**CROT (Carn_acyltransf domain-containing protein) in Gallus gallus**

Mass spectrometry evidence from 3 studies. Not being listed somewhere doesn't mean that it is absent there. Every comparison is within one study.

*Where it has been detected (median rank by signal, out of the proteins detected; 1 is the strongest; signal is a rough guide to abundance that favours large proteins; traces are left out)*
* liver | rank 1100 of 3300 (2 studies, 650 to 1600)
* chondrogenic micromass culture | rank 1600 of 5900 (1 study)

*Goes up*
* day 15 vs day 1 of chondrogenic culture — chondrogenic micromass cultures from chicken embryonic limb bud chondroprogenitor cells — 1.9x (n=3)